**IGO2 mRNA stability protein IGO2, Saccharomyces cerevisiae [Q9P305]**

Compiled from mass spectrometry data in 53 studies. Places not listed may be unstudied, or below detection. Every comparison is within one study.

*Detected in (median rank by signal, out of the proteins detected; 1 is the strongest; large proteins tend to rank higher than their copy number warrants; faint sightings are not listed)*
  meiotic cells; #1100 of 2600 (1 study)
  colonies; #1100 of 2500 (1 study)
  cultured cells; #1500 of 3500 (44 studies, middle half 1100 to 2000)

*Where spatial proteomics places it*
  cytosol; yeast cells

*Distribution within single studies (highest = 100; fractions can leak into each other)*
  fractions of cultured cells: 30 kDa filter retentate 100, 50 kDa filter retentate 61, 100 kDa filter retentate 29

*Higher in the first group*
  desiccated and rehydrated soluble fraction vs total lysate — clarified lysate of Saccharomyces cerevisiae BY4742 cells from log-phase culture — 1.7x (n=3)
  oleate vs glucose as carbon source — whole cells of Saccharomyces cerevisiae strain BY4741 — 1.7x (n=4)
  prior heat shock vs no heat shock, 1 h glucose starvation — haploid Saccharomyces cerevisiae cells grown in SCD medium — 2.5x (n=4)
  prior heat shock vs no heat shock, 20 h glucose starvation — haploid Saccharomyces cerevisiae cells grown in SCD medium — 2.7x (n=4)

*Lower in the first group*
  replicatively aged vs young cells, both under caloric restriction — whole-cell extracts of Saccharomyces cerevisiae cells sorted by replicative age — 18x (n=3)
  30 min recovery vs YPE growth, wild type — Saccharomyces cerevisiae cells — 1.5x (n=3)
  2 h recovery vs YPE growth, wild type — Saccharomyces cerevisiae cells — 2x (n=3)
  atg13 pho81 double deletion vs wild type, both under nitrogen starvation — Saccharomyces cerevisiae W303-derived yeast cells — 1.6x (n=3)

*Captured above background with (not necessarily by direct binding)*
  Tpk1-TurboID pull-down vs wild type without TurboID — streptavidin pull-downs from Saccharomyces cerevisiae cells — 4.4x (n=2)

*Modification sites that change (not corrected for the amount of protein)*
  S10 phosphorylation (Q9P305): rapamycin for 1 h vs untreated, in npr1 deletion cells — Saccharomyces cerevisiae cells grown in synthetic dextrose complete medium — 2.7x lower (n=3)
  S106 phosphorylation (Q9P305): rapamycin for 1 h vs untreated, in npr1 deletion cells — Saccharomyces cerevisiae cells grown in synthetic dextrose complete medium — 1.9x lower (n=3)
  S106 phosphorylation (Q9P305): PKA inhibitor vs untreated, in exponential growth — Saccharomyces cerevisiae cells grown in SD medium — 5.9x lower (n=3)
  S106 phosphorylation (Q9P305): heat shock vs exponential growth, both untreated — Saccharomyces cerevisiae cells grown in SD medium — 3.8x lower (n=3)
  S106 phosphorylation (Q9P305): starvation vs exponential growth — Saccharomyces cerevisiae BY4741 cells — 4.5x lower (n=2)
  S107 phosphorylation (Q9P305): nitrogen starvation vs exponential growth, wild type — Saccharomyces cerevisiae wild-type cells grown in synthetic dextrose complete medium — 1.6x higher (n=6)
  S107 phosphorylation (Q9P305): starvation vs exponential growth — Saccharomyces cerevisiae BY4741 cells — 4x lower (n=2)
  S115 phosphorylation (Q9P305): starvation vs exponential growth — Saccharomyces cerevisiae BY4741 cells — 5.6x higher (n=2)
  S119 phosphorylation (Q9P305): nitrogen starvation vs exponential growth, wild type — Saccharomyces cerevisiae wild-type cells grown in synthetic dextrose complete medium — 2.2x higher (n=6)
  S128 phosphorylation (Q9P305): nocodazole mitotic arrest (90 min) vs early S-phase (30 min) after release from G1 — W303 Saccharomyces cerevisiae cells synchronized in G1 with alpha factor and released — 1.4x higher (n=3)
  S128 phosphorylation (Q9P305): 8 days of starvation vs exponential growth, both untreated — Saccharomyces cerevisiae cells grown in SD medium — 12x lower (n=3)
  S128 phosphorylation (Q9P305): nitrogen starvation vs exponential growth, wild type — Saccharomyces cerevisiae wild-type cells grown in synthetic dextrose complete medium — 1.8x lower (n=6)
  S128 phosphorylation (Q9P305): starvation vs exponential growth — Saccharomyces cerevisiae BY4741 cells — 11x lower (n=2)
  S6 phosphorylation (Q9P305): nitrogen starvation vs exponential growth, wild type — Saccharomyces cerevisiae wild-type cells grown in synthetic dextrose complete medium — 2.3x higher (n=6)
  S63 phosphorylation (Q9P305): rim15 deletion vs wild type, both treated with rapamycin for 1 h — Saccharomyces cerevisiae cells grown in synthetic dextrose complete medium — 19x lower (n=3)
  S63 phosphorylation (Q9P305): rapamycin for 1 h vs untreated, in npr1 deletion cells — Saccharomyces cerevisiae cells grown in synthetic dextrose complete medium — 2.6x higher (n=3)
  S63 phosphorylation (Q9P305): starvation vs exponential growth — Saccharomyces cerevisiae BY4741 cells — 3.6x higher (n=2)
  S9 phosphorylation (Q9P305): rapamycin for 1 h vs untreated, in npr1 deletion cells — Saccharomyces cerevisiae cells grown in synthetic dextrose complete medium — 1.8x higher (n=3)